Homo sapiens ATP5MC2 – ATP synthase F(0) complex subunit C2, mitochondrial

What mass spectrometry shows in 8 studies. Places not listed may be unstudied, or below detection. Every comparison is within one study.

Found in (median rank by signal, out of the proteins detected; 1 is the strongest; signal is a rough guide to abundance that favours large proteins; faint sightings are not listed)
LNCaP AI cells — #180 of 6700 (1 study)
SW1463 cells — #2100 of 8600 (1 study)
Calu-3 cells (Homo sapiens with Severe acute respiratory syndrome coronavirus 2) — #2100 of 4000 (1 study)
A549 cells — #4400 of 8800 (2 studies, 3000 to 5700)
K029A cells — #4200 of 6600 (1 study)

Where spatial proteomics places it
peroxisome (UniProt gives mitochondrion) — THP-1 cells

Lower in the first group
chronic BRAF-inhibitor resistant vs parental, both DMSO-treated — human K029A melanoma cells — 1.7x (n=3)
PRLX-93936 (500 nM, 10 h) vs DMSO — human PANC-1 pancreatic cancer cells — 1.9x (n=3)